**Fasting plasma amino acids in rats: sleeve gastrectomy versus sham surgery**

Vertical sleeve gastrectomy removes most of the stomach and causes lasting weight loss and metabolic improvement. Here, plasma from overnight-fasted rats that had this operation is compared with plasma from sham-operated rats, using targeted GC-MS of free amino acids.

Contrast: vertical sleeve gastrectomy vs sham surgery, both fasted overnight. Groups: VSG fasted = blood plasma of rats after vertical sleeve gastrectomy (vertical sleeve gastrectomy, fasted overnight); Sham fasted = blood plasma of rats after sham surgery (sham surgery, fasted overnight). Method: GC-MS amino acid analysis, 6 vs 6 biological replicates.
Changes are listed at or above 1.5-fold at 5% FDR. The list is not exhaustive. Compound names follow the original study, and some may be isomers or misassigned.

Of 20 compounds compared, 5 were higher and none lower in “VSG fasted” than in “Sham fasted”.

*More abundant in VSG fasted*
{"molecule": "Aspartic acid", "fold_change": "2.1×", "same_direction_in": "6/6"}
{"molecule": "Serine", "fold_change": "2×", "same_direction_in": "6/6"}
{"molecule": "Glutamic acid", "fold_change": "1.8×", "same_direction_in": "6/6"}
{"molecule": "Ornithine", "fold_change": "1.8×", "same_direction_in": "6/6"}
{"molecule": "Hydroxyproline", "fold_change": "1.6×", "same_direction_in": "6/6"}

The amino acids raised after surgery include serine, aspartate, glutamate and ornithine, together with hydroxyproline, a marker of collagen turnover. Higher circulating serine and glycine have also been reported in people after bariatric surgery.